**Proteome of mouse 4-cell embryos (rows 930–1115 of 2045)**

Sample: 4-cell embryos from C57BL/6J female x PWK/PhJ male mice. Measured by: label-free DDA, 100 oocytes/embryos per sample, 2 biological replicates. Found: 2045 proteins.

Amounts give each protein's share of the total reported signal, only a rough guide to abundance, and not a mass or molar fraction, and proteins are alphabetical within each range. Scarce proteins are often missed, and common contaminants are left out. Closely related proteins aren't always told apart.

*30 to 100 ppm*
* Lysophosphatidylserine lipase ABHD12 (Abhd12) [Q99LR1]
* Active breakpoint cluster region-related protein (Abr) [Q5SSL4]
* Acyl-CoA dehydrogenase family member 10 (Acad10) [Q8K370]
* Short-chain specific acyl-CoA dehydrogenase, mitochondrial (Acads) [Q07417]
* ATP-citrate synthase (Acly) [Q91V92]
* Acyl-coenzyme A thioesterase 9, mitochondrial (Acot9) [Q9R0X4]
* Long-chain-fatty-acid--CoA ligase 4 (Acsl4) [Q9QUJ7]
* Alkyldihydroxyacetonephosphate synthase, peroxisomal (Agps) [Q8C0I1]
* Succinate-semialdehyde dehydrogenase, mitochondrial (Aldh5a1) [Q8BWF0]
* N-acetylglucosamine-6-phosphate deacetylase (Amdhd2) [Q8JZV7]
* Serine/threonine-protein phosphatase 6 regulatory ankyrin repeat subunit B (Ankrd44) [B2RXR6]
* AP-1 complex subunit mu-1 (Ap1m1) [P35585]
* MICOS complex subunit Mic27 (Apool) [Q78IK4]
* Rho GTPase-activating protein 1 (Arhgap1) [Q5FWK3]
* Rho GTPase-activating protein 12 (Arhgap12) [Q8C0D4]
* ADP-ribosylation factor-like protein 1 (Arl1) [P61211]
* Armadillo repeat-containing protein 1 (Armc1) [Q9D7A8]
* cAMP-regulated phosphoprotein 19 (Arpp19) [P56212]
* Sodium/potassium-transporting ATPase subunit beta-3 (Atp1b3) [P97370]
* ATP synthase F(0) complex subunit e, mitochondrial (Atp5me) [Q06185]
* ATP synthase peripheral stalk subunit b, mitochondrial (Atp5pb) [Q9CQQ7]
* ATP synthase peripheral stalk subunit F6, mitochondrial (Atp5pf) [P97450]
* Renin receptor (Atp6ap2) [Q9CYN9]
* V-type proton ATPase subunit E 1 (Atp6v1e1) [P50518]
* B-cell receptor-associated protein 31 (Bcap31) [Q61335]
* 3'(2'),5'-bisphosphate nucleotidase 1 (Bpnt1) [Q9Z0S1]
* BRO1 domain-containing protein BROX (Brox) [Q8K2Q7]
* Mitotic checkpoint protein BUB3 (Bub3) [Q9WVA3]
* Calcium-binding protein 39-like (Cab39l) [Q9DB16]
* Cingulin (Cgn) [P59242]
* Anamorsin (Ciapin1) [Q8WTY4]
* Copine-3 (Cpne3) [Q8BT60]
* Adapter molecule crk (Crk) [Q64010]
* Cold shock domain-containing protein E1 (Csde1) [Q91W50]
* Casein kinase II subunit alpha' (Csnk2a2) [O54833]
* Casein kinase II subunit beta (Csnk2b) [P67871]
* Src substrate cortactin (Cttn) [Q60598]
* Sphingolipid delta(4)-desaturase DES1 (Degs1) [O09005]
* Dihydroorotate dehydrogenase (quinone), mitochondrial (Dhodh) [O35435]
* DnaJ homolog subfamily B member 11 (Dnajb11) [Q99KV1]
* DnaJ homolog subfamily B member 6 (Dnajb6) [O54946]
* DnaJ homolog subfamily C member 9 (Dnajc9) [Q91WN1]
* Dynamin-2 (Dnm2) [P39054]
* Dynein light chain roadblock-type 1 (Dynlrb1) [P62627]
* Selenocysteine-specific elongation factor (Eefsec) [Q9JHW4]
* Eukaryotic translation initiation factor 1A, X-chromosomal (Eif1ax) [Q8BMJ3]
* Eukaryotic translation initiation factor 3 subunit G (Eif3g) [Q9Z1D1]
* Eukaryotic translation initiation factor 3 subunit K (Eif3k) [Q9DBZ5]
* Eukaryotic translation initiation factor 3 subunit M (Eif3m) [Q99JX4]
* Eukaryotic initiation factor 4A-III (Eif4a3) [Q91VC3]
* Eukaryotic translation initiation factor 4B (Eif4b) [Q8BGD9]
* Eukaryotic translation initiation factor 4E (Eif4e) [P63073]
* Eukaryotic translation initiation factor 4 gamma 1 (Eif4g1) [Q6NZJ6]
* Eukaryotic translation initiation factor 4H (Eif4h) [Q9WUK2]
* Erlin-2 (Erlin2) [Q8BFZ9]
* Protein FAM177A1 (Fam177a1) [Q8BR63]
* Phenylalanine--tRNA ligase beta subunit (Farsb) [Q9WUA2]
* Glutamate--cysteine ligase regulatory subunit (Gclm) [O09172]
* Elongation factor G, mitochondrial (Gfm1) [Q8K0D5]
* GDP-L-fucose synthase (Gfus) [P23591]
* Glyoxalase domain-containing protein 4 (Glod4) [Q9CPV4]
* Glutaredoxin-related protein 5, mitochondrial (Glrx5) [Q80Y14]
* Glia maturation factor beta (Gmfb) [Q9CQI3]
* Guanine nucleotide-binding protein subunit beta-4 (Gnb4) [P29387]
* Glycerol-3-phosphate dehydrogenase 1-like protein (Gpd1l) [Q3ULJ0]
* Phospholipid hydroperoxide glutathione peroxidase GPX4 (Gpx4) [O70325]
* GrpE protein homolog 1, mitochondrial (Grpel1) [Q99LP6]
* Histone H2A.J (H2aj/H2ac12/H2ac15/…) [Q8R1M2]
* High mobility group protein B1 (Hmgb1) [P63158]
* High mobility group protein B2 (Hmgb2) [P30681]
* Heterogeneous nuclear ribonucleoprotein A/B (Hnrnpab) [Q99020]
* Hydroxysteroid dehydrogenase-like protein 2 (Hsdl2) [Q2TPA8]
* Serine protease HTRA2, mitochondrial (Htra2) [Q9JIY5]
* Importin-7 (Ipo7) [Q9EPL8]
* Iron-sulfur cluster assembly 1 homolog, mitochondrial (Isca1) [Q9D924]
* KH homology domain-containing protein 1C (Khdc1c) [Q4KL78]
* Kinesin-like protein KIF23 (Kif23) [E9Q5G3]
* Importin subunit alpha-4 (Kpna3) [O35344]
* Ragulator complex protein LAMTOR3 (Lamtor3) [O88653]
* Delta(14)-sterol reductase LBR (Lbr) [Q3U9G9]
* L-lactate dehydrogenase A chain (Ldha) [P06151]
* Phospholysine phosphohistidine inorganic pyrophosphate phosphatase (Lhpp) [Q9D7I5]
* Leucine-rich PPR motif-containing protein, mitochondrial (Lrpprc) [Q6PB66]
* U6 snRNA-associated Sm-like protein LSm4 (Lsm4) [Q9QXA5]
* Mitotic spindle assembly checkpoint protein MAD2A (Mad2l1) [Q9Z1B5]
* Alpha-mannosidase 2C1 (Man2c1) [Q91W89]
* Mitogen-activated protein kinase 3 (Mapk3) [Q63844]
* DNA replication licensing factor MCM3 (Mcm3) [P25206]
* MICOS complex subunit MIC13 (Micos13) [Q8R404]
* Malectin (Mlec) [Q6ZQI3]
* Malonyl-CoA decarboxylase, mitochondrial (Mlycd) [Q99J39]
* MOB-like protein phocein (Mob4) [Q6PEB6]
* 3-mercaptopyruvate sulfurtransferase (Mpst) [Q99J99]
* Cytochrome c oxidase subunit 1 (Mtco1) [P00397]
* Phosphatidylinositol-3-phosphate phosphatase MTMR7 (Mtmr7) [Q9Z2C9]
* Unconventional myosin-X (Myo10) [F8VQB6]
* N-alpha-acetyltransferase 30 (Naa30) [Q8CES0]
* N-alpha-acetyltransferase 35, NatC auxiliary subunit (Naa35) [Q6PHQ8]
* N-acetylated-alpha-linked acidic dipeptidase 2 (Naalad2) [Q9CZR2]
* Nucleoporin NDC1 (Ndc1) [Q8VCB1]
* NADH dehydrogenase [ubiquinone] 1 beta subcomplex subunit 10 (Ndufb10) [Q9DCS9]
* NADH dehydrogenase [ubiquinone] iron-sulfur protein 2, mitochondrial (Ndufs2) [Q91WD5]
* NADH dehydrogenase [ubiquinone] flavoprotein 1, mitochondrial (Ndufv1) [Q91YT0]
* NADH dehydrogenase [ubiquinone] flavoprotein 2, mitochondrial (Ndufv2) [Q9D6J6]
* Adaptin ear-binding coat-associated protein 2 (Necap2) [Q9D1J1]
* NACHT, LRR and PYD domains-containing protein 4E (Nlrp4e) [Q66X19]
* BOS complex subunit NOMO1 (Nomo1) [Q6GQT9]
* Peroxisomal coenzyme A diphosphatase NUDT7 (Nudt7) [Q99P30]
* Nuclear pore complex protein Nup54 (Nup54) [Q8BTS4]
* Nuclear pore glycoprotein p62 (Nup62) [Q63850]
* Nuclear pore complex protein Nup98-Nup96 (Nup98) [Q6PFD9]
* Ornithine aminotransferase, mitochondrial (Oat) [P29758]
* UDP-N-acetylglucosamine--peptide N-acetylglucosaminyltransferase 110 kDa subunit (Ogt) [Q8CGY8]
* Oxysterol-binding protein 1 (Osbp) [Q3B7Z2]
* Succinyl-CoA:3-ketoacid coenzyme A transferase 1, mitochondrial (Oxct1) [Q9D0K2]
* Serine/threonine-protein kinase OSR1 (Oxsr1) [Q6P9R2]
* Protein mono-ADP-ribosyltransferase PARP4 (Parp4) [E9PYK3]
* Protein PBDC1 (Pbdc1) [Q9D0B6]
* Prenylcysteine oxidase 1 (Pcyox1) [Q9CQF9]
* Pyruvate dehydrogenase protein X component, mitochondrial (Pdhx) [Q8BKZ9]
* Chronophin (Pdxp) [P60487]
* Peroxisomal membrane protein 11B (Pex11b) [Q9Z210]
* GPI-anchor transamidase component PIGS (Pigs) [Q6PD26]
* Peptidyl-prolyl cis-trans isomerase NIMA-interacting 1 (Pin1) [Q9QUR7]
* Serine/threonine-protein phosphatase PP1-gamma catalytic subunit (Ppp1cc) [P63087]
* Serine/threonine-protein phosphatase 6 regulatory subunit 3 (Ppp6r3) [Q922D4]
* Proteasome subunit beta type-2 (Psmb2) [Q9R1P3]
* Serine/threonine-protein phosphatase 2A activator (Ptpa) [P58389]
* Poly(U)-binding-splicing factor PUF60 (Puf60) [Q3UEB3]
* Ras-related protein Rab-10 (Rab10) [P61027]
* Ras-related protein Rab-3A (Rab3a) [P63011]
* Ras-related protein Rab-4B (Rab4b) [Q91ZR1]
* Ras-related protein Rab-8A (Rab8a) [P55258]
* Ras-related protein Rab-9A (Rab9a) [Q9R0M6]
* Receptor expression-enhancing protein 2 (Reep2) [Q8VCD6]
* Mitochondrial Rho GTPase 2 (Rhot2) [Q8JZN7]
* 2-iminobutanoate/2-iminopropanoate deaminase (Rida) [P52760]
* Replication protein A 70 kDa DNA-binding subunit (Rpa1) [Q8VEE4]
* Replication protein A 14 kDa subunit (Rpa3) [Q9CQ71]
* Large ribosomal subunit protein uL1 (Rpl10a) [P53026]
* Large ribosomal subunit protein uL13 (Rpl13a) [P19253]
* Large ribosomal subunit protein eL24 (Rpl24) [Q8BP67]
* Large ribosomal subunit protein eL27 (Rpl27) [P61358]
* Small ribosomal subunit protein uS17 (Rps11) [P62281]
* Small ribosomal subunit protein uS9 (Rps16) [P14131]
* Small ribosomal subunit protein eS17 (Rps17) [P63276]
* Small ribosomal subunit protein eS28 (Rps28) [P62858]
* Small ribosomal subunit protein eS7 (Rps7) [P62082]
* Ribosomal L1 domain-containing protein 1 (Rsl1d1) [Q8BVY0]
* Reticulon-4 (Rtn4) [Q99P72]
* Deoxynucleoside triphosphate triphosphohydrolase SAMHD1 (Samhd1) [Q60710]
* Small COPII coat GTPase SAR1A (Sar1a) [P36536]
* Secretory carrier-associated membrane protein 3 (Scamp3) [O35609]
* Sec1 family domain-containing protein 2 (Scfd2) [Q8BTY8]
* Protein transport protein Sec23A (Sec23a) [Q01405]
* NAD-dependent protein deacylase sirtuin-5, mitochondrial (Sirt5) [Q8K2C6]
* Tricarboxylate transport protein, mitochondrial (Slc25a1) [Q8JZU2]
* Probable proton-coupled zinc antiporter SLC30A3 (Slc30a3) [P97441]
* Probable RNA polymerase II nuclear localization protein SLC7A6OS (Slc7a6os) [Q7TPE5]
* Spermine synthase (Sms) [P97355]
* Sorting nexin-9 (Snx9) [Q91VH2]
* Sperm-associated antigen 1 (Spag1) [Q80ZX8]
* Serine/arginine repetitive matrix protein 2 (Srrm2) [Q8BTI8]
* Starch-binding domain-containing protein 1 (Stbd1) [Q8C7E7]
* Dolichyl-diphosphooligosaccharide--protein glycosyltransferase subunit STT3B (Stt3b) [Q3TDQ1]
* Syntaxin-17 (Stx17) [Q9D0I4]
* Succinate--CoA ligase [ADP/GDP-forming] subunit alpha, mitochondrial (Suclg1) [Q9WUM5]
* Synaptojanin-1 (Synj1) [Q8CHC4]
* Threonine--tRNA ligase 1, cytoplasmic (Tars1) [Q9D0R2]
* Talin-2 (Tln2) [Q71LX4]
* Transmembrane emp24 domain-containing protein 2 (Tmed2) [Q9R0Q3]
* Transmembrane protein 168 (Tmem168) [Q91VX9]
* Tropomyosin alpha-1 chain (Tpm1/Tpm2) [P58771]
* E3 ubiquitin-protein ligase TRIP12 (Trip12) [G5E870]
* Elongation factor Ts, mitochondrial (Tsfm) [Q9CZR8]
* Thioredoxin (Txn) [P10639]
* Ubiquitin-protein ligase E3A (Ube3a) [O08759]
* Regulator of nonsense transcripts 1 (Upf1) [Q9EPU0]
* Ubiquinol-cytochrome c reductase complex assembly factor 2 (Uqcc2) [Q9CQY6]
* Cytochrome b-c1 complex subunit 7 (Uqcrb) [Q9D855]
* Cytochrome b-c1 complex subunit Rieske, mitochondrial (Uqcrfs1) [Q9CR68]
* Vacuolar ATPase assembly protein VMA12 (Vma12) [Q5SYH2]
* Intermembrane lipid transfer protein VPS13A (Vps13a) [Q5H8C4]
* WD repeat domain phosphoinositide-interacting protein 2 (Wipi2) [Q80W47]
* Serine/threonine-protein kinase WNK2 (Wnk2) [Q3UH66]
* Zinc finger protein 57 (Zfp57) [Q8C6P8]